**TGGT1_244370 – putative TDC1 in Toxoplasma gondii**

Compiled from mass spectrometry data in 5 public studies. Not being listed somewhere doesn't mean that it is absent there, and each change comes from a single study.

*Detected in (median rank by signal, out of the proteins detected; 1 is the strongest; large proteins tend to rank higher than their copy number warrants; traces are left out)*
- tachyzoites  #1200 of 4400 (3 studies, 1000 to 1500)
- cultured cells  #1300 of 2600 (1 study)

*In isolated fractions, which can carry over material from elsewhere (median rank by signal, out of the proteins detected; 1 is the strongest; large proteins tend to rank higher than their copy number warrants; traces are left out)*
- tachyzoites, cytoskeleton  #240 of 980 (1 study)